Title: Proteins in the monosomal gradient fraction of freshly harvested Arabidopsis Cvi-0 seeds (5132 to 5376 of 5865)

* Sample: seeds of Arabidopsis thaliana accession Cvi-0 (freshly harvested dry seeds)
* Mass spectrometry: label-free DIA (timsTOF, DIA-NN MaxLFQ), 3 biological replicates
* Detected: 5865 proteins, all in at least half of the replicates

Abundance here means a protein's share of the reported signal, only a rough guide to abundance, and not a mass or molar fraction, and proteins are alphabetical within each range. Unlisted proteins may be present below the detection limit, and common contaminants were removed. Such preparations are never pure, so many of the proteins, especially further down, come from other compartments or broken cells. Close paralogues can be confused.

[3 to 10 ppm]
* ABCB2, ABC transporter B family member 2 | usual location: membrane
* ACR1, ACT domain-containing protein ACR1 | usual location: nucleus
* ADF6, Actin-depolymerizing factor 6 | usual location: cytoplasm and cytoskeleton
* AGO9, Protein argonaute 9
* AHL17, AT-hook motif nuclear-localized protein 17 | usual location: nucleus
* AP3M, AP-3 complex subunit mu | usual location: cytoplasm and Golgi
* APY7, Probable apyrase 7 | usual location: membrane
* ARFB1C, ADP-ribosylation factor
* ARID6, AT-rich interactive domain-containing protein 6 | usual location: nucleus
* At1g01080, RNA-binding (RRM/RBD/RNP motifs) family protein
* At1g09910, rhamnogalacturonan endolyase
* At1g15860, Defective in cullin neddylation protein
* At1g16650, S-adenosyl-L-methionine-dependent methyltransferases superfamily protein
* At1g18250, Thaumatin-like protein
* At1g19110, Inter-alpha-trypsin inhibitor heavy chain-like protein
* At1g22060, Sporulation-specific protein
* At1g24610, F21J9.27
* At1g27190, Probable inactive receptor kinase At1g27190 | usual location: membrane
* At1g30910, F17F8.22
* At1g35660, Erythroid differentiation factor-like protein
* At1g50570, At1g50570
* At1g51730, Ubiquitin-conjugating enzyme family protein
* At1g72640, At1g72640
* At1g73200, Testis-expressed sequence 2-like protein (DUF2404)
* At1g74280, Alpha/beta-Hydrolases superfamily protein
* At1g75230, DNA glycosylase superfamily protein
* At1g78860, EP1-like glycoprotein 4 | usual location: secreted and cell wall
* At1g80270, Pentatricopeptide repeat-containing protein At1g80270, mitochondrial | usual location: mitochondrion
* At1g80530, Major facilitator superfamily protein
* At2g01070, Lung seven transmembrane receptor family protein
* At2g04940, Phospholipid scramblase
* At2g16405, At2g16405
* At2g16460, Coiled-coil 90B-like protein (DUF1640)
* At2g18330, AAA-type ATPase family protein
* At2g25530, AFG1-like ATPase family protein
* At2g25800, Elongation factor Ts (DUF810)
* At2g27090, At2g27090
* At2g34310, Expressed protein
* At2g34840/At1g30630, Coatomer subunit epsilon-2 | usual location: cytoplasm and Golgi
* At2g37020, Translin family protein
* At2g39725, Expressed protein
* At2g39910, Uncharacterized protein At2g39910
* At2g40860/At2g40870, Protein kinase and PP2C-like domain-containing protein
* At2g47850, Zinc finger CCCH domain-containing protein 32 | usual location: nucleus
* At3g03560, Uncharacterized protein
* At3g04190, Germin-like protein subfamily 1 member 5 | usual location: secreted and extracellular space
* At3g04500, Putative RRM-containing protein
* At3g07140, GPI transamidase component Gpi16 subunit family protein
* At3g11960, Cleavage and polyadenylation specificity factor (CPSF) A subunit protein
* At3g12590, ARM repeat superfamily protein
* At3g15590, Pentatricopeptide repeat-containing protein At3g15590, mitochondrial | usual location: mitochondrion
* At3g18790, AT3G18790 protein
* At3g19120, AT3g19120/MVI11_3
* At3g19508, LYR motif-containing protein At3g19508
* At3g26760, Alcohol dehydrogenase-like protein
* At3g49000, DNA-directed RNA polymerase III subunit RPC3
* At3g50860, AP-3 complex subunit sigma | usual location: cytoplasm and Golgi
* At3g55605, At3g55605
* At3g59020, Importin beta-like SAD2 homolog | usual location: cytoplasm and nucleus
* At3g60150, NADH dehydrogenase [ubiquinone] 1 alpha subcomplex assembly factor 3
* At4g21660, Proline-rich spliceosome-associated (PSP) family protein
* At4g24160, 1-acylglycerol-3-phosphate O-acyltransferase | usual location: cytoplasm
* At4g24810, Protein kinase superfamily protein
* At5g03905, Iron-sulfur assembly protein IscA-like 2, mitochondrial | usual location: mitochondrion
* At5g06660, Calcium load-activated calcium channel
* At5g11010, Polynucleotide 5'-hydroxyl-kinase NOL9 | usual location: nucleus and nucleolus
* At5g19950, AT5G19950 protein
* At5g25270, Ubiquitin-like superfamily protein
* At5g25590, DNA ligase (DUF630 and DUF632)
* At5g28040, Probable transcription factor At5g28040
* At5g36290, GDT1-like protein 3 | usual location: membrane
* At5g38460, Probable dolichyl pyrophosphate Man9GlcNAc2 alpha-1,3-glucosyltransferase | usual location: endoplasmic reticulum
* At5g47840, Adenylate kinase 2, chloroplastic | usual location: plastid and chloroplast
* At5g49530, SIN-like family protein
* At5g66150, Probable alpha-mannosidase At5g66150 | usual location: vacuole
* ATG18G, Autophagy-related protein 18g | usual location: preautophagosomal structure membrane and vacuole
* ATL24, NEP1-interacting protein-like 2 | usual location: membrane
* ATTIM21L-1, Import inner membrane translocase subunit
* AXY9, Protein ALTERED XYLOGLUCAN 9 | usual location: Golgi
* B'ALPHA, Serine/threonine protein phosphatase 2A 57 kDa regulatory subunit B' alpha isoform | usual location: nucleus and cytoplasm
* B'ZETA, Serine/threonine protein phosphatase 2A 59 kDa regulatory subunit B' zeta isoform | usual location: cytoplasm and cytosol
* BAG4, BAG family molecular chaperone regulator 4
* BAN, Anthocyanidin reductase
* BLI, Protein BLISTER | usual location: nucleus and cytoplasm
* BRI1, Protein BRASSINOSTEROID INSENSITIVE 1 | usual location: cell membrane and endosome membrane
* BT1, Adenine nucleotide transporter BT1, chloroplastic/mitochondrial | usual location: plastid and chloroplast
* CBP60B, Calmodulin-binding protein 60 B | usual location: nucleus
* CBSDUF2, DUF21 domain-containing protein At4g14230 | usual location: membrane
* CBSDUF4, Putative DUF21 domain-containing protein At1g03270 | usual location: membrane
* CDC25, Dual specificity phosphatase Cdc25 | usual location: nucleus
* CELLULOSE SYNTHASE LIKE B4, Magnesium transporter CorA-like family protein
* CHLD, Magnesium-chelatase subunit ChlD, chloroplastic | usual location: plastid and chloroplast
* CHS, Chalcone synthase
* CKA3/CKA2/CKA1, Casein kinase II subunit alpha-3 | usual location: nucleus and nucleolus
* CKA4, Casein kinase II subunit alpha-4, chloroplastic | usual location: plastid and chloroplast
* CLPX2, CLP protease regulatory subunit CLPX2, mitochondrial | usual location: mitochondrion
* CLPX3, CLP protease regulatory subunit CLPX3, mitochondrial | usual location: mitochondrion
* COSY, Anthranilate N-hydroxycinnamoyl/benzoyltransferase, putative
* CPK11, Calcium-dependent protein kinase 11 | usual location: cytoplasm and nucleus
* CpNIFS3, Probable L-cysteine desulfhydrase, chloroplastic | usual location: plastid and chloroplast
* CRK2, Cysteine-rich receptor-like protein kinase 2 | usual location: membrane
* CSLC6, Probable xyloglucan glycosyltransferase 6 | usual location: Golgi
* CWINV3, Beta-fructofuranosidase, insoluble isoenzyme CWINV3 | usual location: secreted and extracellular space
* CXE11, Probable carboxylesterase 11
* E2FB, Transcription factor E2FB | usual location: cytoplasm and nucleus
* EDD1, Glycine--tRNA ligase, chloroplastic/mitochondrial 2 | usual location: plastid and chloroplast
* EGY3, Probable zinc metallopeptidase EGY3, chloroplastic | usual location: plastid and chloroplast
* EMB1067, 2'-phosphotransferase
* ERD10, Dehydrin ERD10
* ESP3, Pre-mRNA-splicing factor ATP-dependent RNA helicase DEAH1
* EULS3, Ricin B-like lectin EULS3 | usual location: nucleus and cytoplasm
* F13G24.170, Dentin sialophosphoprotein-like protein
* F28J15.5, DNA binding protein
* F9F8.12, Outer membrane OMP85 family protein
* FH14, Formin-like protein 14
* FHIT, Bifunctional bis(5'-adenosyl)-triphosphatase/adenylylsulfatase FHIT
* FTSH9, ATP-dependent zinc metalloprotease FTSH 9, chloroplastic | usual location: plastid and chloroplast
* GAE5, UDP-glucuronate 4-epimerase 5 | usual location: Golgi
* GNK, N-acetyl-D-glucosamine kinase
* GPP1, (DL)-glycerol-3-phosphatase 1, mitochondrial | usual location: mitochondrion
* HDA9, Histone deacetylase 9 | usual location: nucleus and cytoplasm
* HEMB1, Delta-aminolevulinic acid dehydratase 1, chloroplastic | usual location: plastid and chloroplast
* HISN1A, ATP phosphoribosyltransferase 1, chloroplastic | usual location: plastid and chloroplast
* HISN7, Bifunctional phosphatase IMPL2, chloroplastic | usual location: plastid and chloroplast
* HMG1, 3-hydroxy-3-methylglutaryl-coenzyme A reductase 1 | usual location: endoplasmic reticulum
* HOL3, Probable thiol methyltransferase 2
* HOZ, Non-canonical heme oxygenase HOZ, chloroplastic | usual location: plastid and chloroplast
* HRD1A, ERAD-associated E3 ubiquitin-protein ligase HRD1A | usual location: endoplasmic reticulum
* JMJ24, E3 ubiquitin-protein ligase JMJ24 | usual location: nucleus
* KIN17, KIN17-like protein | usual location: nucleus
* LHT1, Lysine histidine transporter 1 | usual location: cell membrane
* LSM8, Sm-like protein LSM8 | usual location: nucleus
* MAJ23.70, Centromere protein O
* MAPDA, N6-mAMP deaminase | usual location: cytoplasm and cytosol
* MBD2, Methyl-CpG-binding domain-containing protein 2 | usual location: nucleus
* Mge1, GrpE protein homolog 1, mitochondrial | usual location: mitochondrion
* MHM17.12, At5g57000
* MIJ24.9, Large ribosomal subunit protein mL53
* MIK2, MDIS1-interacting receptor like kinase 2 | usual location: cell membrane
* MJH22.7, Diphthine methyltransferase
* MKK5, Mitogen-activated protein kinase kinase 5
* MNF13.60, Protein kinase ATN1
* MPK7, Mitogen-activated protein kinase 7
* MQM1.14, At5g23590
* MSL10, Mechanosensitive ion channel protein 10 | usual location: cell membrane
* MSRA5, Peptide methionine sulfoxide reductase A5
* MTG10.17, ATP-dependent Clp protease ATP-binding subunit
* NAP1;1, Nucleosome assembly protein 1;1 | usual location: nucleus and cytoplasm
* NFXL1, NF-X1-type zinc finger protein NFXL1 | usual location: nucleus
* NLP8, Protein NLP8 | usual location: nucleus
* NPGR2, Protein NPGR2
* NUP214, Nuclear pore complex protein NUP214 | usual location: nucleus and nuclear pore complex
* OPT3, Oligopeptide transporter 3 | usual location: membrane
* OSCA2.3, Hyperosmolality-gated Ca2+ permeable channel 2.3 | usual location: membrane
* OVA2, Isoleucine--tRNA ligase, chloroplastic/mitochondrial | usual location: plastid and chloroplast
* OVA5, Lysine--tRNA ligase, chloroplastic/mitochondrial | usual location: plastid and chloroplast
* PAM71-HL, Protein PAM71-homolog, chloroplastic | usual location: plastid and chloroplast
* PAP20, Probable purple acid phosphatase 20 | usual location: secreted
* PARG1, Poly(ADP-ribose) glycohydrolase 1
* PAT1H2, Protein PAT1 homolog 2
* PCO3, Plant cysteine oxidase 3 | usual location: nucleus and cytoplasm
* PDAT1, Phospholipid:diacylglycerol acyltransferase 1 | usual location: membrane
* PDE327, FAD/NAD(P)-binding oxidoreductase family protein
* PDPK1, 3-phosphoinositide-dependent protein kinase 1 | usual location: cytoplasm and membrane
* PER18, Peroxidase 18 | usual location: secreted
* PERK8, Proline-rich receptor-like protein kinase PERK8 | usual location: cell membrane
* PEX10, Peroxisome biogenesis factor 10 | usual location: peroxisome
* PFD1, Prefoldin subunit 1 | usual location: cytoplasm and nucleus
* PGRL1B, PGR5-like protein 1B, chloroplastic | usual location: plastid and chloroplast
* PHOX3, Protein PHOX3
* PIRL4, Plant intracellular Ras-group-related LRR protein 4
* PLDGAMMA1, Phospholipase D gamma 1 | usual location: cytoplasm and membrane
* PLP3B, Thioredoxin domain-containing protein PLP3B | usual location: cytoplasm and nucleus
* PLPZETA2, Phospholipase D zeta 2
* POT3, Potassium transporter 3 | usual location: cell membrane
* POX1, Proline dehydrogenase 1, mitochondrial | usual location: mitochondrion
* PPK1, non-specific serine/threonine protein kinase
* PPK2, non-specific serine/threonine protein kinase
* PTAC5, Protein disulfide isomerase pTAC5, chloroplastic | usual location: plastid and chloroplast
* PU1, Pullulanase 1, chloroplastic | usual location: plastid and chloroplast
* PUB7, U-box domain-containing protein 7
* PUX11, Plant UBX domain-containing protein 11
* PUX2, Plant UBX domain-containing protein 2 | usual location: membrane
* QQT1, GPN-loop GTPase QQT1 | usual location: cytoplasm and nucleus
* RAD50, DNA repair protein RAD50 | usual location: nucleus and chromosome
* RBL18, Rhomboid-like protein 18 | usual location: membrane
* RH36, DEAD-box ATP-dependent RNA helicase 36
* RKP, E3 ubiquitin-protein ligase RKP | usual location: membrane
* RUS2, Protein root UVB sensitive 2, chloroplastic | usual location: plastid
* SCC4, Sister chromatid cohesion protein SCC4 | usual location: nucleus and cytoplasm
* SCPL27, Serine carboxypeptidase-like 27 | usual location: secreted
* SHBY, Vacuolar protein sorting-associated protein, putative (DUF1162)
* SLP2, Shewanella-like protein phosphatase 2 | usual location: cytoplasm and cytosol
* SMU1, Suppressor of mec-8 and unc-52 protein homolog 1 | usual location: nucleus
* SNL1, Paired amphipathic helix protein Sin3-like 1 | usual location: nucleus
* SPP, Stromal processing peptidase, chloroplastic | usual location: plastid and chloroplast
* SPPL3, Signal peptide peptidase-like 3 | usual location: endosome membrane
* SPS2, Solanesyl diphosphate synthase 2, chloroplastic | usual location: plastid and chloroplast
* SSU72, RNA polymerase II subunit A C-terminal domain phosphatase SSU72
* SYP41, Tlg2p-like protein a | usual location: Golgi
* T17J13.160, Endonuclease or glycosyl hydrolase
* TFB1-1, General transcription and DNA repair factor IIH subunit TFB1-1 | usual location: nucleus
* THO7B, THO complex subunit 7B | usual location: nucleus
* TIP41L, TIP41-like protein
* TOC132, Translocase of chloroplast 132, chloroplastic | usual location: plastid and chloroplast
* TPC1, Two pore calcium channel protein 1 | usual location: vacuole
* TRM7B, Putative rRNA methyltransferase
* TYRAAT1, Arogenate dehydrogenase 1, chloroplastic | usual location: plastid and chloroplast
* TYW1, S-adenosyl-L-methionine-dependent tRNA 4-demethylwyosine synthase
* TZP, Zinc knuckle (CCHC-type) family protein
* UBP24, Ubiquitin carboxyl-terminal hydrolase 24
* UCH1, Ubiquitin carboxyl-terminal hydrolase | usual location: nucleus and cytoplasm
* UGT76F2, UDP-glycosyltransferase 76F2
* UPL7, E3 ubiquitin-protein ligase UPL7
* UROS, Uroporphyrinogen-III synthase, chloroplastic | usual location: plastid and chloroplast
* UTR5B, UDP-galactose/UDP-glucose transporter 5B | usual location: membrane
* VPS36, Vacuolar protein sorting-associated protein 36 | usual location: endosome
* WSS1B, Zinc metalloproteinase-like protein
* XGD1, Xylogalacturonan beta-1,3-xylosyltransferase | usual location: Golgi
* ycf2-A, Protein Ycf2 | usual location: plastid and chloroplast
* YUP8H12R.20, ARM repeat superfamily protein
* Z97341.16, YbaK/aminoacyl-tRNA synthetase-associated domain-containing protein

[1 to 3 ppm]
* AP3BA, AP3-complex subunit beta-A | usual location: cytoplasm and Golgi
* At2g20940, At2g20940
* At4g11670, DNA topoisomerase 4 subunit B (DUF810)
* At5g63260, Zinc finger CCCH domain-containing protein 67 | usual location: nucleus
* BRN2, RNA-binding protein BRN2 | usual location: cytoplasm
* CBBY, CBBY-like protein | usual location: plastid and chloroplast
* CP29A, 29 kDa ribonucleoprotein, chloroplastic | usual location: plastid and chloroplast
* CPSF30, 30-kDa cleavage and polyadenylation specificity factor 30 | usual location: nucleus and cytoplasm
* CSLD2/CSLD3, Cellulose synthase-like protein D2 | usual location: Golgi
* EBS, Chromatin remodeling protein EBS | usual location: nucleus
* FAB1A, 1-phosphatidylinositol-3-phosphate 5-kinase FAB1A | usual location: endosome membrane
* FIM5, Fimbrin-5 | usual location: cytoplasm and cytoskeleton
* GTG1, GPCR-type G protein 1 | usual location: cell membrane and Golgi
* ICP55, Intermediate cleaving peptidase 55, mitochondrial | usual location: mitochondrion and nucleus
* NEN2, Protein NEN2 | usual location: cytoplasm and nucleus
* NOT2A, NOT2 / NOT3 / NOT5 family
* PAIPP2, Protein PARALOG OF AIPP2
* RDM16, Protein RDM16 | usual location: nucleus and nucleoplasm
* RH18, DEAD-box ATP-dependent RNA helicase 18
* RH24, DEAD-box ATP-dependent RNA helicase 24
* SBE2.2, 1,4-alpha-glucan-branching enzyme 2-2, chloroplastic/amyloplastic | usual location: plastid and chloroplast
* SYP31, Syntaxin-31 | usual location: Golgi and cytoplasm
* UGT71C3, UDP-glycosyltransferase 71C3